Rattus norvegicus Dlgap4 Disks large-associated protein 4 [P97839]

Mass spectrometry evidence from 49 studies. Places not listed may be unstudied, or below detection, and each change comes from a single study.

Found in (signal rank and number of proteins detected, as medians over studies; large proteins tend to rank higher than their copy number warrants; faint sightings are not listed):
• frontal cortex | #800 of 6700 (1 study)
• cortical neurons | #1100 of 3300 (2 studies, 850 to 1300)
• medial prefrontal cortex | #1300 of 4500 (1 study)
• cerebellum molecular layer | #1400 of 5100 (1 study)
• hippocampus | #1600 of 4800 (7 studies, 1100 to 2300)
• medial amygdala | #1600 of 4500 (1 study)
• lateral septum | #1500 of 3800 (1 study)
• neurointermediate lobe of pituitary | #2300 of 7400 (2 studies, 2000 to 2600)
• lung | #2100 of 5100 (3 studies, 1300 to 3300)
• spinal cord | #2200 of 5500 (4 studies, 1400 to 3500)
• neocortex | #1700 of 3300 (1 study)
• nucleus accumbens | #2300 of 5900 (2 studies, 1600 to 3000)
• cerebellar white matter | #2100 of 4900 (1 study)
• spleen | #1600 of 2600 (1 study)
• cultured neuronal cells | #2500 of 6300 (1 study)
• oligodendrocyte precursor cells | #1800 of 3400 (1 study)
• testis | #1700 of 2900 (2 studies, 1500 to 1900)
• submandibular gland | #2300 of 4700 (1 study)
• brain | #2000 of 3600 (4 studies, 1600 to 2300)
• heart primordium | #2800 of 7200 (1 study)
• PC12 cells | #2300 of 3900 (1 study)
• cerebral cortex | #2400 of 3900 (1 study)
• Sertoli cells | #2600 of 4400 (1 study)
• cardiomyocytes | #2700 of 4700 (2 studies, 2000 to 3400)
• primitive heart tube | #3400 of 7100 (1 study)
• left atrium | #3200 of 5600 (1 study)
• trigeminal ganglion | #3000 of 4800 (1 study)
• NR8383 cells | #3400 of 6000 (1 study)
• spermatids | #2900 of 4200 (1 study)
• glomerulus | #4000 of 6200 (1 study)
• kidney | #4400 of 7600 (2 studies, 4400 to 4500)
• right atrium | #4000 of 5700 (1 study)
• heart | #4400 of 6700 (1 study)
• INS-1E cells | #5500 of 10000 (1 study)

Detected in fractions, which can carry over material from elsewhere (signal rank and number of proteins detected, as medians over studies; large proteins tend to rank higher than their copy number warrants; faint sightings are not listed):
• frontal cortex, synaptosomes | #560 of 6700 (1 study)

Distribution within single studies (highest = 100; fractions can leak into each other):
• fractions of INS-1E cells: nucleus 100, cytoplasm 80, whole 34, membranes 29

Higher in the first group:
• thapsigargin 200 nM (24 h) vs untreated [rat INS-1E insulinoma cells]: 2.6-fold (n=2)
• 1 day of differentiation vs undifferentiated myoblasts [membrane-enriched fraction of rat L6 myoblast cell line differentiated into myotubes]: 1.9-fold (n=3)
• 3 days of differentiation vs undifferentiated myoblasts [membrane-enriched fraction of rat L6 myoblast cell line differentiated into myotubes]: 2.3-fold (n=3)
• 7-day myotubes vs undifferentiated myoblasts [membrane-enriched fraction of rat L6 myoblast cell line differentiated into myotubes]: 2.6-fold (n=3)
• Tbx18 transduction vs GFP transduction [neonatal rat ventricular myocytes in culture]: 1.4-fold (n=5)

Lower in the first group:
• bronchopulmonary dysplasia model with vehicle vs sham [lungs of neonatal rats]: quantified only in Sham (n=6)

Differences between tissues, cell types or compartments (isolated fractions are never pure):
• cytoplasm vs total lysate [Rattus norvegicus INS-1E cells]: 1.7-fold higher (n=3)
• nucleus vs total lysate [Rattus norvegicus INS-1E cells]: 2.5-fold higher (n=3)
• kidney vs lung [Rattus norvegicus]: 3-fold lower (n=8, technical repeats)

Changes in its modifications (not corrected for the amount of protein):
• S581 phosphorylation (P97839): thapsigargin vs untreated [differentiated rat L6 myotubes]: 2.3-fold higher (n=4)
• S609 phosphorylation (P97839): hyperosmotic stress vs untreated [differentiated rat L6 myotubes]: 2.8-fold lower (n=3)
• S744 phosphorylation (P97839): aripiprazole vs untreated [differentiated rat L6 myotubes]: 2-fold lower (n=4)
• S744 phosphorylation (P97839): thapsigargin vs untreated [differentiated rat L6 myotubes]: 2.3-fold higher (n=4)
• S973 phosphorylation (P97839): DNP vs untreated [differentiated rat L6 myotubes]: 2.9-fold lower (n=4)
• S973 phosphorylation (P97839): aripiprazole vs untreated [differentiated rat L6 myotubes]: 1.8-fold lower (n=4)